**Oryza sativa Os06g0652400 (Probable GDP-L-fucose synthase 1)**

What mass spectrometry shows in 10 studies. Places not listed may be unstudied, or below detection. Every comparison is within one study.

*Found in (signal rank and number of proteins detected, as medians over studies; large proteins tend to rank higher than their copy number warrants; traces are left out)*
leaf | no. 1300 of 6800 (6 studies, 870 to 5800)
seed | no. 1200 of 6000 (1 study)
anther | no. 800 of 1700 (1 study)
seedling | no. 1400 of 4200 (1 study)
cultured cells | no. 1100 of 1900 (1 study)
leaf (Oryza sativa with Magnaporthe oryzae) | no. 1500 of 2300 (1 study)
shoot | no. 2400 of 4300 (1 study)
shoot (Oryza sativa with Rhizoctonia solani) | no. 2500 of 4300 (1 study)